== P34 – 34 kDa maturing seed protein, Glycine max ==

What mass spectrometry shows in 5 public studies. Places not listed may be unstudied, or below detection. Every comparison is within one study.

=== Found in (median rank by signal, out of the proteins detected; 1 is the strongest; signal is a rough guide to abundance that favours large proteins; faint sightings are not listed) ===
alternative protein food: rank 15 of 4300 (1 study)
miso (microbial community with Glycine max): rank 17 of 1200 (1 study)
tempeh (microbial community with Glycine max): rank 27 of 1100 (1 study)
tofu: rank 37 of 1300 (1 study)
seed: rank 56 of 1800 (2 studies, 13 to 99)
root: rank 1900 of 5500 (1 study)